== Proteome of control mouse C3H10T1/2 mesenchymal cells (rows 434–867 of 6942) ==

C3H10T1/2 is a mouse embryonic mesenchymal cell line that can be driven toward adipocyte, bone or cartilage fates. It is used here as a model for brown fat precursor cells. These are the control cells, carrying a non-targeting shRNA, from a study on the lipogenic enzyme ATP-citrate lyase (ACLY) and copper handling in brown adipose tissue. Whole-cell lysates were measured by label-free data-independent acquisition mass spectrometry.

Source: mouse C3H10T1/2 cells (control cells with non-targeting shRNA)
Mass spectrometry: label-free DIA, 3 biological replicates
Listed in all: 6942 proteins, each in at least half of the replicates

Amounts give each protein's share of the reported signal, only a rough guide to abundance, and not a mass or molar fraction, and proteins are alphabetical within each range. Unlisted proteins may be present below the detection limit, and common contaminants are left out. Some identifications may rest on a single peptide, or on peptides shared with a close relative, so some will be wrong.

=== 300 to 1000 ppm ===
Aars1 – Alanine--tRNA ligase, cytoplasmic
Adh7 – All-trans-retinol dehydrogenase [NAD(+)] ADH7
Aimp1 – Aminoacyl tRNA synthase complex-interacting multifunctional protein 1
Ankrd17 – Ankyrin repeat domain-containing protein 17
Ap2b1 – AP-2 complex subunit beta
Asns – Asparagine synthetase [glutamine-hydrolyzing]
Atp6v0d1 – V-type proton ATPase subunit d 1
Bzw1 – eIF5-mimic protein 2
Cacybp – Calcyclin-binding protein
Cad – Multifunctional protein CAD
Cand1 – Cullin-associated NEDD8-dissociated protein 1
Casp6 – Caspase-6
Cbr2 – Carbonyl reductase [NADPH] 2
Copg1 – Coatomer subunit gamma-1
Coro1b – Coronin-1B
Csrp1 – Cysteine and glycine-rich protein 1
Cycs – Cytochrome c, somatic
Ddb1 – DNA damage-binding protein 1
Dhx9 – ATP-dependent RNA helicase A
Eif3a – Eukaryotic translation initiation factor 3 subunit A
Eif3b – Eukaryotic translation initiation factor 3 subunit B
Eif3l – Eukaryotic translation initiation factor 3 subunit L
Flnc – Filamin-C
Fubp1 – Far upstream element-binding protein 1
Gclm – Glutamate--cysteine ligase regulatory subunit
Gmps – GMP synthase [glutamine-hydrolyzing]
Gsr – Glutathione reductase, mitochondrial
Hars1/Hars2 – Histidine--tRNA ligase, cytoplasmic
Impa1 – Inositol monophosphatase 1
Khsrp – Far upstream element-binding protein 2
Lasp1 – LIM and SH3 domain protein 1
Lman2 – Vesicular integral-membrane protein VIP36
Mad2l1 – Mitotic spindle assembly checkpoint protein MAD2A
Mcm4 – DNA replication licensing factor MCM4
Mcm6 – DNA replication licensing factor MCM6
Myo1c – Unconventional myosin-Ic
Nop58 – Nucleolar protein 58
Pdia4 – Protein disulfide-isomerase A4
Pdlim2 – PDZ and LIM domain protein 2
Pdlim5 – PDZ and LIM domain protein 5
Pih1d1 – PIH1 domain-containing protein 1
Ppid – Peptidyl-prolyl cis-trans isomerase D
Ppp2r2a – Serine/threonine-protein phosphatase 2A 55 kDa regulatory subunit B alpha isoform
Psma3 – Proteasome subunit alpha type-3
Psmb5 – Proteasome subunit beta type-5
Psmc6 – 26S proteasome regulatory subunit 10B
Psmd1 – 26S proteasome non-ATPase regulatory subunit 1
Psmd12 – 26S proteasome non-ATPase regulatory subunit 12
Rab18 – Ras-related protein Rab-18
Rnh1 – Ribonuclease inhibitor
Rpl27 – Large ribosomal subunit protein eL27
Rtcb – RNA-splicing ligase RtcB homolog
Ruvbl1 – RuvB-like 1
Sptan1 – Spectrin alpha chain, non-erythrocytic 1
Ssb – Lupus La protein homolog
Ssrp1 – FACT complex subunit SSRP1
Stat1 – Signal transducer and activator of transcription 1
Stk24 – Serine/threonine-protein kinase 24
Stmn1 – Stathmin
Surf4 – Surfeit locus protein 4
Syncrip – Heterogeneous nuclear ribonucleoprotein Q
Syne1 – Nesprin-1
Trim28 – Transcription intermediary factor 1-beta
Tubb2a/Tubb2b – Tubulin beta-2A chain
U2af1l4/U2af1 – Splicing factor U2AF 26 kDa subunit
Uap1l1 – UDP-N-acetylhexosamine pyrophosphorylase-like protein 1
Ube2m – NEDD8-conjugating enzyme Ubc12

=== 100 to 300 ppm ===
Aacs – Acetoacetyl-CoA synthetase
Abce1 – ATP-binding cassette sub-family E member 1
Abcf1 – ATP-binding cassette sub-family F member 1
Acadl – Long-chain specific acyl-CoA dehydrogenase, mitochondrial
Acin1 – Apoptotic chromatin condensation inducer in the nucleus
Acot9 – Acyl-coenzyme A thioesterase 9, mitochondrial
Actr1a – Alpha-centractin
Adh5 – Alcohol dehydrogenase class-3
Adsl – Adenylosuccinate lyase
Adss1/Adss2 – Adenylosuccinate synthetase isozyme 1
Afg3l2 – Mitochondrial inner membrane m-AAA protease component AFG3L2
Ahsa1 – Activator of 90 kDa heat shock protein ATPase homolog 1
Aimp2 – Aminoacyl tRNA synthase complex-interacting multifunctional protein 2
Ak2 – Adenylate kinase 2, mitochondrial
Akr1a1 – Aldo-keto reductase family 1 member A1
Aldh18a1 – Delta-1-pyrroline-5-carboxylate synthase
Alyref – THO complex subunit 4
Anp32a – Acidic leucine-rich nuclear phosphoprotein 32 family member A
Anxa8 – Annexin A8
Ap2a1 – AP-2 complex subunit alpha-1
Ap2m1 – AP-2 complex subunit mu
Ap3b2/Ap3b1 – AP-3 complex subunit beta-2
Arcn1 – Coatomer subunit delta
Arf4 – ADP-ribosylation factor 4
Arf6 – ADP-ribosylation factor 6
Arhgap1 – Rho GTPase-activating protein 1
Arl6ip5 – PRA1 family protein 3
Arpc5l – Actin-related protein 2/3 complex subunit 5-like protein
Atl3 – Atlastin-3
Atp2a2 – Sarcoplasmic/endoplasmic reticulum calcium ATPase 2
Atp5f1c – ATP synthase F(1) complex subunit gamma, mitochondrial
Atp5me – ATP synthase F(0) complex subunit e, mitochondrial
Atp5mg – ATP synthase F(0) complex subunit g, mitochondrial
Atp5mj – ATP synthase F(0) complex subunit j, mitochondrial
Atp5pb – ATP synthase peripheral stalk subunit b, mitochondrial
Atp5pd – ATP synthase peripheral stalk subunit d, mitochondrial
Atp6v1a – V-type proton ATPase catalytic subunit A
Atp6v1b2 – V-type proton ATPase subunit B, brain isoform
Atp6v1e1 – V-type proton ATPase subunit E 1
Atxn10 – Ataxin-10
Bub3 – Mitotic checkpoint protein BUB3
C4b – Complement C4-B
Cars1 – Cysteine--tRNA ligase, cytoplasmic
Cast – Calpastatin
Cbr3 – Carbonyl reductase [NADPH] 3
Cdc5l – Cell division cycle 5-like protein
Cdk1 – Cyclin-dependent kinase 1
Cdk4 – Cyclin-dependent kinase 4
Chmp4b – Charged multivesicular body protein 4b
Clint1 – Clathrin interactor 1
Cmpk1 – UMP-CMP kinase
Copb1 – Coatomer subunit beta
Copb2 – Coatomer subunit beta'
Cope – Coatomer subunit epsilon
Cops2 – COP9 signalosome complex subunit 2
Cops4 – COP9 signalosome complex subunit 4
Copz1 – Coatomer subunit zeta-1
Cox4i1 – Cytochrome c oxidase subunit 4 isoform 1, mitochondrial
Cox6b1 – Cytochrome c oxidase subunit 6B1
Cox7a2 – Cytochrome c oxidase subunit 7A2, mitochondrial
Cox7c – Cytochrome c oxidase subunit 7C, mitochondrial
Cpne1 – Copine-1
Cpne3 – Copine-3
Cpsf6 – Cleavage and polyadenylation specificity factor subunit 6
Csnk2a1 – Casein kinase II subunit alpha
Ctnnd1 – Catenin delta-1
Ctsd – Cathepsin D
Ctsz – Cathepsin Z
Cttn – Src substrate cortactin
Cyb5b – Cytochrome b5 type B
Dab2 – Disabled homolog 2
Dad1 – Dolichyl-diphosphooligosaccharide--protein glycosyltransferase subunit DAD1
Dars1 – Aspartate--tRNA ligase, cytoplasmic
Ddx1 – ATP-dependent RNA helicase DDX1
Ddx39b – Spliceosome RNA helicase Ddx39b
Ddx6 – Probable ATP-dependent RNA helicase DDX6
Decr1 – 2,4-dienoyl-CoA reductase [(3E)-enoyl-CoA-producing], mitochondrial
Dek – Protein DEK
Derl1 – Derlin-1
Dhrs1 – Dehydrogenase/reductase SDR family member 1
Dhx15/Dhx8 – ATP-dependent RNA helicase DHX15
Dnaaf5 – Dynein axonemal assembly factor 5
Dnaja1 – DnaJ homolog subfamily A member 1
Dnm1l – Dynamin-1-like protein
Dpysl3 – Dihydropyrimidinase-related protein 3
Drg2 – Developmentally-regulated GTP-binding protein 2
Dync1h1 – Cytoplasmic dynein 1 heavy chain 1
Eftud2 – 116 kDa U5 small nuclear ribonucleoprotein component
Ehd3/Ehd1 – EH domain-containing protein 3
Eif1/Eif1b – Eukaryotic translation initiation factor 1
Eif1ax – Eukaryotic translation initiation factor 1A, X-chromosomal
Eif2ak2 – Interferon-induced, double-stranded RNA-activated protein kinase
Eif2s3x/Eif2s3y – Eukaryotic translation initiation factor 2 subunit 3, X-linked
Eif3d – Eukaryotic translation initiation factor 3 subunit D
Eif3g – Eukaryotic translation initiation factor 3 subunit G
Eif3h – Eukaryotic translation initiation factor 3 subunit H
Eif4e – Eukaryotic translation initiation factor 4E
Eif5 – Eukaryotic translation initiation factor 5
Emd – Emerin
Erap1 – Endoplasmic reticulum aminopeptidase 1
Ergic1 – Endoplasmic reticulum-Golgi intermediate compartment protein 1
Ero1a – ERO1-like protein alpha
Etfb – Electron transfer flavoprotein subunit beta
Etfdh – Electron transfer flavoprotein-ubiquinone oxidoreductase, mitochondrial
Fam162a – Protein FAM162A
Farsa – Phenylalanine--tRNA ligase alpha subunit
Farsb – Phenylalanine--tRNA ligase beta subunit
Fau – Ubiquitin-like FUBI-ribosomal protein eS30 fusion protein
Fdps – Farnesyl pyrophosphate synthase
Fh – Fumarate hydratase, mitochondrial
Fkbp9 – Peptidyl-prolyl cis-trans isomerase FKBP9
Fth1 – Ferritin heavy chain
Galk1 – Galactokinase
Ganab – Neutral alpha-glucosidase AB
Gar1 – H/ACA ribonucleoprotein complex subunit 1
Gart – Trifunctional purine biosynthetic protein adenosine-3
Gbp7 – Guanylate-binding protein 7
Gdi1 – Rab GDP dissociation inhibitor alpha
Get3 – ATPase GET3
Glod4 – Glyoxalase domain-containing protein 4
Glrx3 – Glutaredoxin-3
Gna11 – Guanine nucleotide-binding protein subunit alpha-11
Gnai2 – Guanine nucleotide-binding protein G(i) subunit alpha-2
Gpd2 – Glycerol-3-phosphate dehydrogenase, mitochondrial
Gps1 – COP9 signalosome complex subunit 1
Gpx4 – Phospholipid hydroperoxide glutathione peroxidase GPX4
Gspt1 – Eukaryotic peptide chain release factor GTP-binding subunit ERF3A
Gsta2/Gsta1/Gsta3 – Glutathione S-transferase A2
Gstm1 – Glutathione S-transferase Mu 1
Gtf2f2 – General transcription factor IIF subunit 2
H1-1 – Histone H1.1
H2-K1/H2-D1 – H-2 class I histocompatibility antigen, K-B alpha chain
H2bc7/H2bc14/H2bc1/… – Histone H2B type 1-F/J/L
Hadh – Hydroxyacyl-coenzyme A dehydrogenase, mitochondrial
Hadhb – Trifunctional enzyme subunit beta, mitochondrial
Haus5 – HAUS augmin-like complex subunit 5
Hcfc1 – Host cell factor 1
Hm13 – Signal peptide peptidase
Hras – GTPase HRas
Hsd17b10 – 3-hydroxyacyl-CoA dehydrogenase type-2
Hsd17b12 – Very-long-chain 3-oxoacyl-CoA reductase
Hyou1 – Hypoxia up-regulated protein 1
Ide – Insulin-degrading enzyme
Idh1 – Isocitrate dehydrogenase [NADP] cytoplasmic
Idh3a – Isocitrate dehydrogenase [NAD] subunit alpha, mitochondrial
Ifi202 – Interferon-activable protein 202
Ifi204 – Interferon-activable protein 204
Ifit1 – Antiviral innate immune response effector IFIT1
Ilf2 – Interleukin enhancer-binding factor 2
Impdh2 – Inosine-5'-monophosphate dehydrogenase 2
Ipo4 – Importin-4
Irgm1 – Immunity-related GTPase family M protein 1
Itga5 – Integrin alpha-5
Itgb1 – Integrin beta-1
Kif5c/Kif5a/Kif5b – Kinesin heavy chain isoform 5C
Lap3 – Cytosol aminopeptidase
Larp1 – La-related protein 1
Lars1 – Leucine--tRNA ligase, cytoplasmic
Lima1 – LIM domain and actin-binding protein 1
Lims1 – LIM and senescent cell antigen-like-containing domain protein 1
Lman1 – Protein ERGIC-53
Lmnb1 – Lamin-B1
Lpp – Lipoma-preferred partner homolog
Lrp1 – Prolow-density lipoprotein receptor-related protein 1
Map4 – Microtubule-associated protein 4
Map6 – Microtubule-associated protein 6
Mat2a – S-adenosylmethionine synthase isoform type-2
Matr3 – Matrin-3
Mcm2 – DNA replication licensing factor MCM2
Mcm3 – DNA replication licensing factor MCM3
Mcm5 – DNA replication licensing factor MCM5
Mcm7 – DNA replication licensing factor MCM7
Med17 – Mediator of RNA polymerase II transcription subunit 17
Mesd – LRP chaperone MESD
Mob1b/Mob1a – MOB kinase activator 1B
Msh2 – DNA mismatch repair protein Msh2
Mtch2 – Mitochondrial carrier homolog 2
Mthfd1 – C-1-tetrahydrofolate synthase, cytoplasmic
Mthfd1l – Monofunctional C1-tetrahydrofolate synthase, mitochondrial
Mydgf – Myeloid-derived growth factor
Myg1 – MYG1 exonuclease
Myh10/Myh14 – Myosin-10
Naa15 – N-alpha-acetyltransferase 15, NatA auxiliary subunit
Naca – Nascent polypeptide-associated complex subunit alpha, muscle-specific form
Nap1l1 – Nucleosome assembly protein 1-like 1
Napa – Alpha-soluble NSF attachment protein
Ndufa4 – Cytochrome c oxidase subunit NDUFA4
Nedd4 – E3 ubiquitin-protein ligase NEDD4
Nme2 – Nucleoside diphosphate kinase B
Npc2 – NPC intracellular cholesterol transporter 2
Npepps – Puromycin-sensitive aminopeptidase
Nploc4 – Nuclear protein localization protein 4 homolog
Npm3 – Nucleoplasmin-3
Nsf – Vesicle-fusing ATPase
Nsfl1c – NSFL1 cofactor p47
Nsun2 – RNA cytosine C(5)-methyltransferase NSUN2
Nutf2 – Nuclear transport factor 2
Oat – Ornithine aminotransferase, mitochondrial
Ostf1 – Osteoclast-stimulating factor 1
Oxct1 – Succinyl-CoA:3-ketoacid coenzyme A transferase 1, mitochondrial
Pabpn1/Pabpn1l – Polyadenylate-binding protein 2
Pacsin2 – Protein kinase C and casein kinase substrate in neurons protein 2
Pafah1b1 – Platelet-activating factor acetylhydrolase IB subunit beta
Pafah1b3 – Platelet-activating factor acetylhydrolase IB subunit alpha1
Pak1 – Serine/threonine-protein kinase PAK 1
Pak2 – Serine/threonine-protein kinase PAK 2
Palld – Palladin
Park7 – Parkinson disease protein 7 homolog
Pck2 – Phosphoenolpyruvate carboxykinase [GTP], mitochondrial
Pcnp – PEST proteolytic signal-containing nuclear protein
Pdap1 – 28 kDa heat- and acid-stable phosphoprotein
Pdcd5 – Programmed cell death protein 5
Pdcd6 – Programmed cell death protein 6
Pdcl3 – Phosducin-like protein 3
Pdha1 – Pyruvate dehydrogenase E1 component subunit alpha, somatic form, mitochondrial
Pdhb – Pyruvate dehydrogenase E1 component subunit beta, mitochondrial
Pdlim7 – PDZ and LIM domain protein 7
Pebp1 – Phosphatidylethanolamine-binding protein 1
Pepd – Xaa-Pro dipeptidase
Pfas – Phosphoribosylformylglycinamidine synthase
Pfkl – ATP-dependent 6-phosphofructokinase, liver type
Pfkp – ATP-dependent 6-phosphofructokinase, platelet type
Pgm1 – Phosphoglucomutase-1
Pgp – Glycerol-3-phosphate phosphatase
Pi4ka – Phosphatidylinositol 4-kinase alpha
Pitpna – Phosphatidylinositol transfer protein alpha isoform
Pla2g4a – Cytosolic phospholipase A2
Plin3 – Perilipin-3
Plod3 – Multifunctional procollagen lysine hydroxylase and glycosyltransferase LH3
Polr2g – DNA-directed RNA polymerase II subunit RPB7
Por – NADPH--cytochrome P450 reductase
Ppih – Peptidyl-prolyl cis-trans isomerase H
Ppp3cb/Ppp3cc/Ppp3ca – Serine/threonine-protein phosphatase 2B catalytic subunit beta isoform
Prdx3 – Thioredoxin-dependent peroxide reductase, mitochondrial
Prep – Prolyl endopeptidase
Prkcsh – Glucosidase 2 subunit beta
Prpf19 – Pre-mRNA-processing factor 19
Prpf8 – Pre-mRNA-processing-splicing factor 8
Psap – Prosaposin
Psip1 – PC4 and SFRS1-interacting protein
Psma2 – Proteasome subunit alpha type-2
Psma5 – Proteasome subunit alpha type-5
Psma8/Psma7 – Proteasome subunit alpha type-8
Psmb3 – Proteasome subunit beta type-3
Psmb7 – Proteasome subunit beta type-7
Psmc3 – 26S proteasome regulatory subunit 6A
Psmd11 – 26S proteasome non-ATPase regulatory subunit 11
Psmd13 – 26S proteasome non-ATPase regulatory subunit 13
Psmd6 – 26S proteasome non-ATPase regulatory subunit 6
Psmd8 – 26S proteasome non-ATPase regulatory subunit 8
Psph – Phosphoserine phosphatase
Ptgr1 – Prostaglandin reductase 1
Ptpn11 – Tyrosine-protein phosphatase non-receptor type 11
Puf60 – Poly(U)-binding-splicing factor PUF60
Pycr2 – Pyrroline-5-carboxylate reductase 2
Pygm/Pygb – Glycogen phosphorylase, muscle form
Qars1 – Glutamine--tRNA ligase
Rab10 – Ras-related protein Rab-10
Rab14 – Ras-related protein Rab-14
Rab21 – Ras-related protein Rab-21
Rala/Ralb – Ras-related protein Ral-A
Raly – RNA-binding protein Raly
Ranbp3 – Ran-binding protein 3
Rangap1 – Ran GTPase-activating protein 1
Rbbp7 – Histone-binding protein RBBP7
Rbm14 – RNA-binding protein 14
Rbm43 – RNA-binding protein 43
Rbm8a – RNA-binding protein 8A
Rcc2 – Protein RCC2
Rnf213 – E3 ubiquitin-protein ligase RNF213
Rnpep – Aminopeptidase B
Rpl3 – Large ribosomal subunit protein uL3
Rpl31 – Large ribosomal subunit protein eL31
Rpl32 – Large ribosomal subunit protein eL32
Rpl35a – Large ribosomal subunit protein eL33
Rpl36a – Large ribosomal subunit protein eL42
Rps15 – Small ribosomal subunit protein uS19
Rps24 – Small ribosomal subunit protein eS24
Rps3a – Small ribosomal subunit protein eS1
Rragb/Rraga – Ras-related GTP-binding protein B
Rras2 – Ras-related protein R-Ras2
Rrbp1 – Ribosome-binding protein 1
Rsu1 – Ras suppressor protein 1
Ruvbl2 – RuvB-like 2
S100a11 – Protein S100-A11
S100a13 – Protein S100-A13
S100a6 – Protein S100-A6
Safb2 – Scaffold attachment factor B2
Samd9l – Sterile alpha motif domain-containing protein 9-like
Samhd1 – Deoxynucleoside triphosphate triphosphohydrolase SAMHD1
Sarnp – SAP domain-containing ribonucleoprotein
Sdha – Succinate dehydrogenase [ubiquinone] flavoprotein subunit, mitochondrial
Sdhb – Succinate dehydrogenase [ubiquinone] iron-sulfur subunit, mitochondrial
Sec13 – Protein SEC13 homolog
Sec31a – Protein transport protein Sec31A
Sec61a1 – Protein transport protein Sec61 subunit alpha isoform 1
Sephs1 – Selenide, water dikinase 1
Septin11/Septin8 – Septin-11
Septin7 – Septin-7
Septin9 – Septin-9
Serbp1 – SERPINE1 mRNA-binding protein 1
Sf3a2 – Splicing factor 3A subunit 2
Sf3b1 – Splicing factor 3B subunit 1
Sf3b3 – Splicing factor 3B subunit 3
Sh3kbp1 – SH3 domain-containing kinase-binding protein 1
Shmt1 – Serine hydroxymethyltransferase, cytosolic
Skp1 – S-phase kinase-associated protein 1
Slc25a24 – Mitochondrial adenyl nucleotide antiporter SLC25A24
Smarca1/Smarca5 – SWI/SNF-related matrix-associated actin-dependent regulator of chromatin subfamily A member 1
Sncg – Gamma-synuclein
Snd1 – Staphylococcal nuclease domain-containing protein 1
Snrpa1 – U2 small nuclear ribonucleoprotein A'
Snx12 – Sorting nexin-12
Snx2/Snx1 – Sorting nexin-2
Snx9 – Sorting nexin-9
Soat1 – Sterol O-acyltransferase 1
Sod2 – Superoxide dismutase [Mn], mitochondrial
Spr – Sepiapterin reductase
Sptb/Sptbn1 – Spectrin beta chain, erythrocytic
Sqor – Sulfide:quinone oxidoreductase, mitochondrial
Srp68 – Signal recognition particle subunit SRP68
Strap – Serine-threonine kinase receptor-associated protein
Strbp/Ilf3 – Spermatid perinuclear RNA-binding protein
Stt3a – Dolichyl-diphosphooligosaccharide--protein glycosyltransferase subunit STT3A
Sub1 – Activated RNA polymerase II transcriptional coactivator p15
Sucla2 – Succinate--CoA ligase [ADP-forming] subunit beta, mitochondrial
Sugt1 – Protein SGT1 homolog
Supt16h – FACT complex subunit SPT16
Tbcb – Tubulin-folding cofactor B
Tcea1 – Transcription elongation factor A protein 1
Tcof1 – Treacle protein
Tes – Testin
Tfrc – Transferrin receptor protein 1
Tkt – Transketolase
Tmed10 – Transmembrane emp24 domain-containing protein 10
Tmed5 – Transmembrane emp24 domain-containing protein 5
Tmed9 – Transmembrane emp24 domain-containing protein 9
Tmod3 – Tropomodulin-3
Tnpo1/Tnpo2 – Transportin-1
Top2a – DNA topoisomerase 2-alpha
Tpd52l2 – Tumor protein D54
Tpp2 – Tripeptidyl-peptidase 2
Trap1 – Heat shock protein 75 kDa, mitochondrial
Ttll12 – Tubulin--tyrosine ligase-like protein 12
Txndc12 – Thioredoxin domain-containing protein 12
Uba2 – SUMO-activating enzyme subunit 2
Ube2i – SUMO-conjugating enzyme UBC9
Ube2k – Ubiquitin-conjugating enzyme E2 K
Ubxn1 – UBX domain-containing protein 1
Ufd1 – Ubiquitin recognition factor in ER-associated degradation protein 1
Uggt1 – UDP-glucose:glycoprotein glucosyltransferase 1
Ugp2 – UTP--glucose-1-phosphate uridylyltransferase
Umps – Uridine 5'-monophosphate synthase
Uqcrb – Cytochrome b-c1 complex subunit 7
Uqcrc2 – Cytochrome b-c1 complex subunit 2, mitochondrial
Vapa – Vesicle-associated membrane protein-associated protein A
Vapb – Vesicle-associated membrane protein-associated protein B
Vat1 – Synaptic vesicle membrane protein VAT-1 homolog
Vbp1 – Prefoldin subunit 3
Vps35 – Vacuolar protein sorting-associated protein 35
Vta1 – Vacuolar protein sorting-associated protein VTA1 homolog
Wars1 – Tryptophan--tRNA ligase, cytoplasmic
Xdh – Xanthine dehydrogenase/oxidase
Xpo1 – Exportin-1
Yars1 – Tyrosine--tRNA ligase, cytoplasmic
Znf207 – BUB3-interacting and GLEBS motif-containing protein ZNF207
Zyx – Zyxin